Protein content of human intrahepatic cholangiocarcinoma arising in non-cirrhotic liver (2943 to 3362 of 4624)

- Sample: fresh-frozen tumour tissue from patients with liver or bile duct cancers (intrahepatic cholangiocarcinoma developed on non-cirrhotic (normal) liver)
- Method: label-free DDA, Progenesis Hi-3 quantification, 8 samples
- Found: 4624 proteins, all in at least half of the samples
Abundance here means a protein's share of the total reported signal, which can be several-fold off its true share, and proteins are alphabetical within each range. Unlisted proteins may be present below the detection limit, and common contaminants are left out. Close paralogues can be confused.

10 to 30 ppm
Protein AATF (AATF) [Q9NY61]; ATP-binding cassette sub-family B member 6 (ABCB6) [Q9NP58]; Protein ABHD13 (ABHD13) [Q7L211]; Active breakpoint cluster region-related protein (ABR) [Q12979]; Acyl-CoA dehydrogenase family member 11 (ACAD11) [Q709F0]; Acyl-coenzyme A thioesterase 2, mitochondrial (ACOT2) [P49753]; Acyl-coenzyme A synthetase ACSM2B, mitochondrial (ACSM2B) [Q68CK6]; Actin-related protein 10 (ACTR10) [Q9NZ32]; Adhesion G protein-coupled receptor L2 (ADGRL2) [O95490]; Alcohol dehydrogenase 6 (ADH6) [P28332]; Arf-GAP domain and FG repeat-containing protein 1 (AGFG1) [P52594]; Protein argonaute-2 (AGO2) [Q9UKV8].
1-acyl-sn-glycerol-3-phosphate acyltransferase beta (AGPAT2) [O15120]; Adenylate kinase isoenzyme 1 (AK1) [P00568]; A-kinase anchor protein 1, mitochondrial (AKAP1) [Q92667]; Anaphase-promoting complex subunit 2 (ANAPC2) [Q9UJX6]; Ankyrin repeat domain-containing protein 22 (ANKRD22) [Q5VYY1]; Apolipoprotein L1 (APOL1) [O14791]; DCC-interacting protein 13-alpha (APPL1) [Q9UKG1]; RNA helicase aquarius (AQR) [O60306]; ADP-ribosylation factor-related protein 1 (ARFRP1) [Q13795]; Set1/Ash2 histone methyltransferase complex subunit ASH2 (ASH2L) [Q9UBL3]; Phospholipid-transporting ATPase IF (ATP11B) [Q9Y2G3]; V-type proton ATPase 116 kDa subunit a 2 (ATP6V0A2) [Q9Y487].
Methylglutaconyl-CoA hydratase, mitochondrial (AUH) [Q13825]; BPTF-associated chromatin complex component 1 (BACC1) [Q8IXM2]; Beta-secretase 2 (BACE2) [Q9Y5Z0]; Tyrosine-protein kinase BAZ1B (BAZ1B) [Q9UIG0]; Branched-chain-amino-acid aminotransferase, mitochondrial (BCAT2) [O15382]; Apoptosis regulator Bcl-2 (BCL2) [P10415]; Uncharacterized protein C1orf198 (C1orf198) [Q9H425]; Uncharacterized protein C2orf72 (C2orf72) [A6NCS6]; UPF0598 protein C8orf82 (C8orf82) [Q6P1X6]; Calcitonin gene-related peptide type 1 receptor (CALCRL) [Q16602]; Guided entry of tail-anchored proteins factor CAMLG (CAMLG) [P49069]; Calcyphosin (CAPS) [Q13938].
Cysteine--tRNA ligase, cytoplasmic (CARS1) [P49589]; Caspase-8 (CASP8) [Q14790]; Chromobox protein homolog 5 (CBX5) [P45973]; CD48 antigen (CD48) [P09326]; Cadherin-11 (CDH11) [P55287]; Cofilin-2 (CFL2) [Q9Y281]; Cystic fibrosis transmembrane conductance regulator (CFTR) [P13569]; Carboxymethylenebutenolidase homolog (CMBL) [Q96DG6]; Metal transporter CNNM3 (CNNM3) [Q8NE01]; Protein canopy homolog 3 (CNPY3) [Q9BT09]; Conserved oligomeric Golgi complex subunit 2 (COG2) [Q14746]; Conserved oligomeric Golgi complex subunit 3 (COG3) [Q96JB2].
Collagen alpha-1(X) chain (COL10A1) [Q03692]; Collectin-11 (COLEC11) [Q9BWP8]; Ubiquinone biosynthesis O-methyltransferase, mitochondrial (COQ3) [Q9NZJ6]; Ubiquinone biosynthesis monooxygenase COQ6, mitochondrial (COQ6) [Q9Y2Z9]; Ubiquinone biosynthesis protein COQ9, mitochondrial (COQ9) [O75208]; Carboxypeptidase B2 (CPB2) [Q96IY4]; Carboxypeptidase Q (CPQ) [Q9Y646]; Cleavage and polyadenylation specificity factor subunit 7 (CPSF7) [Q8N684]; Cleavage stimulation factor subunit 3 (CSTF3) [Q12996]; Cullin-3 (CUL3) [Q13618]; Cullin-4A (CUL4A) [Q13619]; Cytochrome b-245 chaperone 1 (CYBC1) [Q9BQA9].
Cytochrome P450 2C18 (CYP2C18) [P33260]; Cytochrome P450 3A7 (CYP3A7) [P24462]; Cytochrome P450 4A11 (CYP4A11) [Q02928]; 7-alpha-hydroxycholest-4-en-3-one 12-alpha-hydroxylase (CYP8B1) [Q9UNU6]; N(G),N(G)-dimethylarginine dimethylaminohydrolase 1 (DDAH1) [O94760]; ATP-dependent RNA helicase DHX29 (DHX29) [Q7Z478]; Divergent protein kinase domain 2A (DIPK2A) [Q8NDZ4]; Dr1-associated corepressor (DRAP1) [Q14919]; EF-hand domain-containing protein D2 (EFHD2) [Q96C19]; Ephrin-B1 (EFNB1) [P98172]; Protein EFR3 homolog A (EFR3A) [Q14156]; Eukaryotic translation initiation factor 2A (EIF2A) [Q9BY44].
Eukaryotic translation initiation factor 4B (EIF4B) [P23588]; Elongator complex protein 3 (ELP3) [Q9H9T3]; Epidermal growth factor receptor substrate 15-like 1 (EPS15L1) [Q9UBC2]; Receptor tyrosine-protein kinase erbB-3 (ERBB3) [P21860]; Erbin (ERBIN) [Q96RT1]; Exonuclease 3'-5' domain-containing protein 2 (EXD2) [Q9NVH0]; Exocyst complex component 3 (EXOC3) [O60645]; Exocyst complex component 4 (EXOC4) [Q96A65]; Nuclease EXOG, mitochondrial (EXOG) [Q9Y2C4]; Exosome complex component RRP41 (EXOSC4) [Q9NPD3]; Tumor necrosis factor receptor superfamily member 6 (FAS) [P25445]; Farnesyl pyrophosphate synthase (FDPS) [P14324].
Flap endonuclease 1 (FEN1) [P39748]; Fibroleukin (FGL2) [Q14314]; Peptidyl-prolyl cis-trans isomerase FKBP7 (FKBP7) [Q9Y680]; FAD-dependent oxidoreductase domain-containing protein 1 (FOXRED1) [Q96CU9]; Protein furry homolog (FRY) [Q5TBA9]; Far upstream element-binding protein 3 (FUBP3) [Q96I24]; Trifunctional purine biosynthetic protein adenosine-3 (GART) [P22102]; Lysophospholipase D GDPD1 (GDPD1) [Q8N9F7]; Glucose-induced degradation protein 8 homolog (GID8) [Q9NWU2]; GTPase IMAP family member 4 (GIMAP4) [Q9NUV9]; Alpha-galactosidase A (GLA) [P06280]; GDP-mannose 4,6 dehydratase (GMDS) [O60547].
Glia maturation factor gamma (GMFG) [O60234]; Mannose-1-phosphate guanylyltransferase regulatory subunit alpha (GMPPA) [Q96IJ6]; Integral membrane protein GPR180 (GPR180) [Q86V85]; Probable glutathione peroxidase 8 (GPX8) [Q8TED1]; GRAM domain-containing protein 4 (GRAMD4) [Q6IC98]; Growth factor receptor-bound protein 7 (GRB7) [Q14451]; GRIP1-associated protein 1 (GRIPAP1) [Q4V328]; Glutamate-rich WD repeat-containing protein 1 (GRWD1) [Q9BQ67]; Glutathione S-transferase Mu 4 (GSTM4) [Q03013]; GTP-binding protein 1 (GTPBP1) [O00178]; GTP-binding protein 4 (GTPBP4) [Q9BZE4]; Guanylate kinase (GUK1) [Q16774].
Hematopoietic lineage cell-specific protein (HCLS1) [P14317]; Histone deacetylase 2 (HDAC2) [Q92769]; HEAT repeat-containing protein 1 (HEATR1) [Q9H583]; Hephaestin (HEPH) [Q9BQS7]; Heat shock protein beta-6 (HSPB6) [O14558]; Iron-sulfur cluster assembly factor IBA57, mitochondrial (IBA57) [Q5T440]; Protein-S-isoprenylcysteine O-methyltransferase (ICMT) [O60725]; Isocitrate dehydrogenase [NAD] subunit gamma, mitochondrial (IDH3G) [P51553]; Interferon-induced 35 kDa protein (IFI35) [P80217]; Insulin-like growth factor 1 receptor (IGF1R) [P08069]; Insulin-like growth factor 2 mRNA-binding protein 3 (IGF2BP3) [O00425]; Immunoglobulin lambda variable 3-21 (IGLV3-21) [P80748].
Interleukin-18 (IL18) [Q14116]; Interleukin-32 (IL32) [P24001]; L-amino-acid oxidase (IL4I1) [Q96RQ9]; Inositol polyphosphate-5-phosphatase A (INPP5A) [Q14642]; Integrator complex subunit 6 (INTS6) [Q9UL03]; Integrin alpha-9 (ITGA9) [Q13797]; Inositol 1,4,5-trisphosphate-gated calcium channel ITPR1 (ITPR1) [Q14643]; Importin subunit alpha-4 (KPNA3) [O00505]; Protein KRI1 homolog (KRI1) [Q8N9T8]; Kynurenine--oxoglutarate transaminase 3 (KYAT3) [Q6YP21]; Laminin subunit gamma-2 (LAMC2) [Q13753]; La-related protein 4B (LARP4B) [Q92615].
LETM1 domain-containing protein 1 (LETMD1) [Q6P1Q0]; Galectin-7 (LGALS7) [P47929]; LIM and cysteine-rich domains protein 1 (LMCD1) [Q9NZU5]; Lipase maturation factor 1 (LMF1) [Q96S06]; Lysophospholipid acyltransferase LPCAT4 (LPCAT4) [Q643R3]; Protein LSM14 homolog A (LSM14A) [Q8ND56]; Lysophospholipase-like protein 1 (LYPLAL1) [Q5VWZ2]; Mannosyl-oligosaccharide 1,2-alpha-mannosidase IA (MAN1A1) [P33908]; Microtubule-associated protein 1B (MAP1B) [P46821]; MARCKS-related protein (MARCKSL1) [P49006]; S-adenosylmethionine synthase isoform type-1 (MAT1A) [Q00266]; S-adenosylmethionine synthase isoform type-2 (MAT2A) [P31153].
Malonyl-CoA-acyl carrier protein transacylase, mitochondrial (MCAT) [Q8IVS2]; DNA replication licensing factor MCM2 (MCM2) [P49736]; DNA replication licensing factor MCM6 (MCM6) [Q14566]; LRP chaperone MESD (MESD) [Q14696]; Alpha-1,3-mannosyl-glycoprotein 4-beta-N-acetylglucosaminyltransferase B (MGAT4B) [Q9UQ53]; Mitoguardin 1 (MIGA1) [Q8NAN2]; Mitotic interactor and substrate of PLK1 (MISP) [Q8IVT2]; ER membrane protein complex subunit 5 (MMGT1) [Q8N4V1]; Protein MON2 homolog (MON2) [Q7Z3U7]; DBH-like monooxygenase protein 1 (MOXD1) [Q6UVY6]; Large ribosomal subunit protein uL14m (MRPL14) [Q6P1L8]; Large ribosomal subunit protein uL18m (MRPL18) [Q9H0U6].
Large ribosomal subunit protein mL48 (MRPL48) [Q96GC5]; Large ribosomal subunit protein mL55 (MRPL55) [Q7Z7F7]; Small ribosomal subunit protein uS10m (MRPS10) [P82664]; Small ribosomal subunit protein uS2m (MRPS2) [Q9Y399]; Small ribosomal subunit protein mS25 (MRPS25) [P82663]; Metastasis-associated protein MTA3 (MTA3) [Q9BTC8]; Serine/threonine-protein kinase mTOR (MTOR) [P42345]; Unconventional myosin-Ig (MYO1G) [B0I1T2]; Myozenin-1 (MYOZ1) [Q9NP98]; N-alpha-acetyltransferase 15, NatA auxiliary subunit (NAA15) [Q9BXJ9]; NEDD8-activating enzyme E1 regulatory subunit (NAE1) [Q13564]; Alpha-N-acetylgalactosaminidase (NAGA) [P17050].
Putative neutrophil cytosol factor 1B (NCF1B) [A6NI72]; Nuclear receptor coactivator 5 (NCOA5) [Q9HCD5]; Protein NDRG3 (NDRG3) [Q9UGV2]; NADH dehydrogenase [ubiquinone] flavoprotein 3, mitochondrial (NDUFV3) [P56181]; Ubiquitin-like protein NEDD8 (NEDD8) [Q15843]; Tumor necrosis factor receptor superfamily member 16 (NGFR) [P08138]; NHL repeat-containing protein 3 (NHLRC3) [Q5JS37]; NIF3-like protein 1 (NIF3L1) [Q9GZT8]; Neurolysin, mitochondrial (NLN) [Q9BYT8]; Nucleolar complex protein 2 homolog (NOC2L) [Q9Y3T9]; Nuclear protein localization protein 4 homolog (NPLOC4) [Q8TAT6]; Atrial natriuretic peptide receptor 3 (NPR3) [P17342].
Nuclear migration protein nudC (NUDC) [Q9Y266]; Nuclear pore complex protein Nup107 (NUP107) [P57740]; Osteomodulin (OMD) [Q99983]; Mitochondrial inner membrane protein OXA1L (OXA1L) [Q15070]; Succinyl-CoA:3-ketoacid coenzyme A transferase 1, mitochondrial (OXCT1) [P55809]; Prolyl 3-hydroxylase 3 (P3H3) [Q8IVL6]; Platelet-activating factor acetylhydrolase IB subunit beta (PAFAH1B1) [P43034]; Serine/threonine-protein kinase PAK 2 (PAK2) [Q13177]; Bifunctional 3'-phosphoadenosine 5'-phosphosulfate synthase 1 (PAPSS1) [O43252]; PRKC apoptosis WT1 regulator protein (PAWR) [Q96IZ0]; Programmed cell death protein 5 (PDCD5) [O14737]; [Pyruvate dehydrogenase (acetyl-transferring)] kinase isozyme 3, mitochondrial (PDK3) [Q15120].
PDZ and LIM domain protein 2 (PDLIM2) [Q96JY6]; PDZ domain-containing protein 11 (PDZD11) [Q5EBL8]; Peroxisomal targeting signal 1 receptor (PEX5) [P50542]; Prefoldin subunit 1 (PFDN1) [O60925]; Phosphoacetylglucosamine mutase (PGM3) [O95394]; 14 kDa phosphohistidine phosphatase (PHPT1) [Q9NRX4]; Phosphatidylinositol 4-kinase alpha (PI4KA) [P42356]; Pyruvate kinase PKLR (PKLR) [P30613]; Putative phospholipase B-like 2 (PLBD2) [Q8NHP8]; Plexin-B1 (PLXNB1) [O43157]; RNA-binding protein PNO1 (PNO1) [Q9NRX1]; DNA-directed RNA polymerase I subunit RPA2 (POLR1B) [Q9H9Y6].
DNA-directed RNA polymerase II subunit RPB2 (POLR2B) [P30876]; Protein O-mannose kinase (POMK) [Q9H5K3]; RelA-associated inhibitor (PPP1R13L) [Q8WUF5]; Protein phosphatase 3 catalytic subunit alpha (PPP3CA) [Q08209]; Serine/threonine-protein phosphatase 5 (PPP5C) [P53041]; Serine/threonine-protein phosphatase 6 regulatory subunit 1 (PPP6R1) [Q9UPN7]; cAMP-dependent protein kinase catalytic subunit beta (PRKACB) [P22694]; Protein arginine N-methyltransferase 5 (PRMT5) [O14744]; Hydroxyproline dehydrogenase (PRODH2) [Q9UF12]; U4/U6 small nuclear ribonucleoprotein Prp3 (PRPF3) [O43395]; Proteasome activator complex subunit 3 (PSME3) [P61289]; Proteasome inhibitor PI31 subunit (PSMF1) [Q92530].
Prostaglandin E synthase (PTGES) [O14684]; Protein tyrosine phosphatase type IVA 1 (PTP4A1) [Q93096]; Pyrroline-5-carboxylate reductase 1, mitochondrial (PYCR1) [P32322]; Partner of Y14 and mago (PYM1) [Q9BRP8]; Dihydropteridine reductase (QDPR) [P09417]; Ras-related protein Rab-12 (RAB12) [Q6IQ22]; Rab3 GTPase-activating protein non-catalytic subunit (RAB3GAP2) [Q9H2M9]; Ankycorbin (RAI14) [Q9P0K7]; RNA-binding protein 15 (RBM15) [Q96T37]; Pre-mRNA-splicing factor RBM22 (RBM22) [Q9NW64]; Protein RCC2 (RCC2) [Q9P258]; Lithostathine-1-alpha (REG1A) [P05451].
Regulator of G-protein signaling 19 (RGS19) [P49795]; Rhomboid-related protein 4 (RHBDD1) [Q8TEB9]; RAD50-interacting protein 1 (RINT1) [Q6NUQ1]; Regulation of nuclear pre-mRNA domain-containing protein 1A (RPRD1A) [Q96P16]; Ras-responsive element-binding protein 1 (RREB1) [Q92766]; RRP12-like protein (RRP12) [Q5JTH9]; RNA 3'-terminal phosphate cyclase (RTCA) [O00442]; Reticulon-1 (RTN1) [Q16799]; Reticulon-2 (RTN2) [O75298]; NAD(P)H oxidoreductase RTN4IP1, mitochondrial (RTN4IP1) [Q8WWV3]; NAD(+) hydrolase SARM1 (SARM1) [Q6SZW1]; Serine--tRNA ligase, cytoplasmic (SARS1) [P49591].
Serine--tRNA ligase, mitochondrial (SARS2) [Q9NP81]; Spliceosome associated factor 3, U4/U6 recycling protein (SART3) [Q15020]; Retinoid-inducible serine carboxypeptidase (SCPEP1) [Q9HB40]; Syntenin-2 (SDCBP2) [Q9H190]; Protein transport protein Sec24B (SEC24B) [O95487]; Selenoprotein H (SELENOH) [Q8IZQ5]; Heparin cofactor 2 (SERPIND1) [P05546]; Vesicle transport protein SFT2C (SFT2D3) [Q587I9]; Single Ig IL-1-related receptor (SIGIRR) [Q6IA17]; Paired amphipathic helix protein Sin3a (SIN3A) [Q96ST3]; Superkiller complex protein 3 (SKIC3) [Q6PGP7]; Solute carrier family 15 member 1 (SLC15A1) [P46059].
Mitochondrial thiamine pyrophosphate carrier (SLC25A19) [Q9HC21]; Mitochondrial adenyl nucleotide antiporter SLC25A25 (SLC25A25) [Q6KCM7]; Solute carrier family 25 member 32 (SLC25A32) [Q9H2D1]; Equilibrative nucleoside transporter 1 (SLC29A1) [Q99808]; Solute carrier family 35 member E1 (SLC35E1) [Q96K37]; Sodium/hydrogen exchanger 1 (SLC9A1) [P19634]; SAFB-like transcription modulator (SLTM) [Q9NWH9]; Acid sphingomyelinase-like phosphodiesterase 3b (SMPDL3B) [Q92485]; SNARE-associated protein Snapin (SNAPIN) [O95295]; Sorting nexin-4 (SNX4) [O95219]; Spermatogenesis-associated protein 20 (SPATA20) [Q8TB22]; Sushi repeat-containing protein SRPX2 (SRPX2) [O60687].
Serine/arginine repetitive matrix protein 1 (SRRM1) [Q8IYB3]; Signal transducer and activator of transcription 6 (STAT6) [P42226]; Metalloreductase STEAP3 (STEAP3) [Q658P3]; SURP and G-patch domain-containing protein 2 (SUGP2) [Q8IX01]; Synapse-associated protein 1 (SYAP1) [Q96A49]; Tapasin-related protein (TAPBPL) [Q9BX59]; TBC1 domain family member 17 (TBC1D17) [Q9HA65]; Transcription elongation regulator 1 (TCERG1) [O14776]; Telomeric repeat-binding factor 2 (TERF2) [Q15554]; Testis-expressed protein 10 (TEX10) [Q9NXF1]; Testis-expressed protein 2 (TEX2) [Q8IWB9]; Transferrin receptor protein 2 (TFR2) [Q9UP52].
THO complex subunit 5 (THOC5) [Q13769]; Tubulointerstitial nephritis antigen-like (TINAGL1) [Q9GZM7]; Translation machinery-associated protein 16 (TMA16) [Q96EY4]; Transmembrane protein 14A (TMEM14A) [Q9Y6G1]; Membralin (TMEM259) [Q4ZIN3]; Transmembrane protein 35B (TMEM35B) [Q8NCS4]; Transmembrane protein with metallophosphoesterase domain (TMPPE) [Q6ZT21]; Tensin-2 (TNS2) [Q63HR2]; Mitochondrial import receptor subunit TOM5 homolog (TOMM5) [Q8N4H5]; Torsin-1B (TOR1B) [O14657]; Two pore channel protein 1 (TPCN1) [Q9ULQ1]; Tumor protein p63-regulated gene 1-like protein (TPRG1L) [Q5T0D9].
CCA tRNA nucleotidyltransferase 1, mitochondrial (TRNT1) [Q96Q11]; Transient receptor potential cation channel subfamily V member 2 (TRPV2) [Q9Y5S1]; Tetratricopeptide repeat protein 19, mitochondrial (TTC19) [Q6DKK2]; Twinfilin-1 (TWF1) [Q12792]; Uveal autoantigen with coiled-coil domains and ankyrin repeats (UACA) [Q9BZF9]; Ubiquitin-conjugating enzyme E2 J1 (UBE2J1) [Q9Y385]; Protein unc-13 homolog D (UNC13D) [Q70J99]; Ubiquinol-cytochrome c reductase complex assembly factor 1 (UQCC1) [Q9NVA1]; Ubiquinol-cytochrome-c reductase complex assembly factor 3 (UQCC3) [Q6UW78]; Vesicle-associated membrane protein 8 (VAMP8) [Q9BV40]; Vacuolar ATPase assembly protein VMA12 (VMA12) [Q8N511]; Visinin-like protein 1 (VSNL1) [P62760].
von Willebrand factor (VWF) [P04275]; Actin nucleation-promoting factor WASL (WASL) [O00401]; Methylosome protein WDR77 (WDR77) [Q9BQA1]; Xaa-Pro aminopeptidase 1 (XPNPEP1) [Q9NQW7].

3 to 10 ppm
Phosphatidylcholine translocator ABCB4 (ABCB4) [P21439]; Acetyl-CoA carboxylase 1 (ACACA) [Q13085]; Acetyl-coenzyme A synthetase 2-like, mitochondrial (ACSS1) [Q9NUB1]; Aldehyde dehydrogenase family 16 member A1 (ALDH16A1) [Q8IZ83]; Retinaldehyde dehydrogenase 3 (ALDH1A3) [P47895]; Mitochondrial 10-formyltetrahydrofolate dehydrogenase (ALDH1L2) [Q3SY69]; 2-aminomuconic semialdehyde dehydrogenase (ALDH8A1) [Q9H2A2]; Rabankyrin-5 (ANKFY1) [Q9P2R3]; Ankyrin repeat and KH domain-containing protein 1 (ANKHD1) [Q8IWZ3]; AP-3 complex subunit mu-1 (AP3M1) [Q9Y2T2]; Rho guanine nucleotide exchange factor 12 (ARHGEF12) [Q9NZN5].
ADP-ribosylation factor-like protein 15 (ARL15) [Q9NXU5]; Ubiquitin-like-conjugating enzyme ATG3 (ATG3) [Q9NT62]; Autophagy-related protein 9A (ATG9A) [Q7Z3C6]; BolA-like protein 2 (BOLA2) [Q9H3K6]; Bromodomain-containing protein 3 (BRD3) [Q15059]; Seipin (BSCL2) [Q96G97]; Carbonic anhydrase 12 (CA12) [O43570]; Calcium-binding protein 39 (CAB39) [Q9Y376]; Coiled-coil domain-containing protein 22 (CCDC22) [O60826]; OX-2 membrane glycoprotein (CD200) [P41217]; Parafibromin (CDC73) [Q6P1J9].
Bile salt-activated lipase (CEL) [P19835]; Chymotrypsin-like elastase family member 3A (CELA3A) [P09093]; Calcium homeostasis endoplasmic reticulum protein (CHERP) [Q8IWX8]; H(+)/Cl(-) exchange transporter 7 (CLCN7) [P51798]; C-type lectin domain family 12 member A (CLEC12A) [Q5QGZ9]; Chloride intracellular channel protein 4 (CLIC4) [Q9Y696]; Bifunctional coenzyme A synthase (COASY) [Q13057]; Conserved oligomeric Golgi complex subunit 1 (COG1) [Q8WTW3]; COP9 signalosome complex subunit 2 (COPS2) [P61201]; Cleavage and polyadenylation specificity factor subunit 3 (CPSF3) [Q9UKF6]; Cleavage stimulation factor subunit 1 (CSTF1) [Q05048].
Transmembrane ascorbate-dependent reductase CYB561 (CYB561) [P49447]; Cytochrome P450 1A2 (CYP1A2) [P05177]; Translation initiation factor eIF2B subunit alpha (EIF2B1) [Q14232]; Band 4.1-like protein 3 (EPB41L3) [Q9Y2J2]; Protein 4.2 (EPB42) [P16452]; S-formylglutathione hydrolase (ESD) [P10768]; Persulfide dioxygenase ETHE1, mitochondrial (ETHE1) [O95571]; Exocyst complex component 7 (EXOC7) [Q9UPT5]; Oxaloacetate tautomerase FAHD2A, mitochondrial (FAHD2A) [Q96GK7]; FK506-binding protein 15 (FKBP15) [Q5T1M5]; Peptidyl-prolyl cis-trans isomerase FKBP5 (FKBP5) [Q13451].
Flavin-containing monooxygenase 1 (FMO1) [Q01740]; Frizzled-1 (FZD1) [Q9UP38]; Gamma-glutamylcyclotransferase (GGCT) [O75223]; Glycerol-3-phosphate dehydrogenase [NAD(+)], cytoplasmic (GPD1) [P21695]; Eukaryotic peptide chain release factor GTP-binding subunit ERF3A (GSPT1) [P15170]; Glycogenin-1 (GYG1) [P46976]; Factor VII-activating protease (HABP2) [Q14520]; HLA class I histocompatibility antigen, C alpha chain (HLA-C) [P10321]; Inositol-3-phosphate synthase 1 (ISYNA1) [Q9NPH2]; Integrin alpha-4 (ITGA4) [P13612]; Influenza virus NS1A-binding protein (IVNS1ABP) [Q9Y6Y0].
Kynureninase (KYNU) [Q16719]; Latent-transforming growth factor beta-binding protein 1 (LTBP1) [Q14766]; Protein MAK16 homolog (MAK16) [Q9BXY0]; DNA replication licensing factor MCM3 (MCM3) [P25205]; Maltase-glucoamylase (MGAM) [O43451]; [F-actin]-monooxygenase MICAL3 (MICAL3) [Q7RTP6]; Mitochondrial intermediate peptidase (MIPEP) [Q99797]; Small ribosomal subunit protein mS33 (MRPS33) [Q9Y291]; Sialidase-1 (NEU1) [Q99519]; NPC1-like intracellular cholesterol transporter 1 (NPC1L1) [Q9UHC9]; ADP-ribose pyrophosphatase, mitochondrial (NUDT9) [Q9BW91].
Nuclear pore complex protein Nup50 (NUP50) [Q9UKX7]; Oxysterol-binding protein-related protein 5 (OSBPL5) [Q9H0X9]; Protein kinase C and casein kinase substrate in neurons protein 3 (PACSIN3) [Q9UKS6]; Phenazine biosynthesis-like domain-containing protein (PBLD) [P30039]; Prenylcysteine oxidase 1-like (PCYOX1L) [Q8NBM8]; Peroxisomal membrane protein 11C (PEX11G) [Q96HA9]; GPI ethanolamine phosphate transferase 1 (PIGN) [O95427]; Plakophilin-4 (PKP4) [Q99569]; Pleckstrin homology domain-containing family F member 1 (PLEKHF1) [Q96S99]; Phospholipid phosphatase 2 (PLPP2) [O43688]; Pleiotropic regulator 1 (PLRG1) [O43660].
DNA-directed RNA polymerase II subunit RPB1 (POLR2A) [P24928]; Neurabin-2 (PPP1R9B) [Q96SB3]; Serine/threonine-protein phosphatase 6 catalytic subunit (PPP6C) [O00743]; 26S proteasome non-ATPase regulatory subunit 10 (PSMD10) [O75832]; Phosphatidylserine synthase 2 (PTDSS2) [Q9BVG9]; Focal adhesion kinase 1 (PTK2) [Q05397]; Protein tyrosine phosphatase receptor type C-associated protein (PTPRCAP) [Q14761]; Rho-associated protein kinase 2 (ROCK2) [O75116]; U3 small nucleolar RNA-interacting protein 2 (RRP9) [O43818]; Sarcosine dehydrogenase, mitochondrial (SARDH) [Q9UL12]; SAP domain-containing ribonucleoprotein (SARNP) [P82979].
Septin-11 (SEPTIN11) [Q9NVA2]; Splicing factor 3B subunit 5 (SF3B5) [Q9BWJ5]; Superkiller complex protein 2 (SKIC2) [Q15477]; Mitochondrial glutathione transporter SLC25A40 (SLC25A40) [Q8TBP6]; Proton-coupled zinc antiporter SLC30A1 (SLC30A1) [Q9Y6M5]; Sodium-dependent phosphate transport protein 2B (SLC34A2) [O95436]; Solute carrier family 35 member F6 (SLC35F6) [Q8N357]; Equilibrative nucleobase transporter 1 (SLC43A3) [Q8NBI5]; Anion exchange protein 2 (SLC4A2) [P04920]; SWI/SNF-related matrix-associated actin-dependent regulator of chromatin subfamily E member 1 (SMARCE1) [Q969G3]; Sortilin-related receptor (SORL1) [Q92673].
Serine/arginine repetitive matrix protein 2 (SRRM2) [Q9UQ35]; CMP-N-acetylneuraminate-beta-galactosamide-alpha-2,3-sialyltransferase 1 (ST3GAL1) [Q11201]; Serine/threonine-protein kinase 24 (STK24) [Q9Y6E0]; Nesprin-1 (SYNE1) [Q8NF91]; Cytotoxic granule associated RNA binding protein TIA1 (TIA1) [P31483]; Transmembrane protein 115 (TMEM115) [Q12893]; Protein-tyrosine sulfotransferase 1 (TPST1) [O60507]; tRNA methyltransferase 10 homolog C (TRMT10C) [Q7L0Y3]; Ubiquitin-associated domain-containing protein 2 (UBAC2) [Q8NBM4]; Ubiquitin/ISG15-conjugating enzyme E2 L6 (UBE2L6) [O14933]; NEDD8-conjugating enzyme Ubc12 (UBE2M) [P61081].
2-hydroxyacylsphingosine 1-beta-galactosyltransferase (UGT8) [Q16880]; VPS35 endosomal protein-sorting factor-like (VPS35L) [Q7Z3J2]; WD repeat-containing protein 5 (WDR5) [P61964]; Exportin-T (XPOT) [O43592]; Xyloside xylosyltransferase 1 (XXYLT1) [Q8NBI6]; YTH domain-containing family protein 3 (YTHDF3) [Q7Z739].